CHLRE_10g432900v5 (NADP-dependent oxidoreductase domain-containing protein), Chlamydomonas reinhardtii

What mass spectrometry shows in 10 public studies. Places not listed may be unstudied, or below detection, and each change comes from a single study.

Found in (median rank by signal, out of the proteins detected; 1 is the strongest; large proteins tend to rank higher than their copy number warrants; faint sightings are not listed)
cultured cells	#1400 of 3200 (10 studies, middle half 1300 to 1600)

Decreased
very low CO2 (24 h) vs high CO2, in wild type [Chlamydomonas reinhardtii CC-4349 cells grown photoautotrophically]: 2.7x (n=6)
very low CO2 (24 h) vs high CO2, in CP12 deletion mutant [Chlamydomonas reinhardtii CC-4349 cells grown photoautotrophically]: 2.6x (n=6)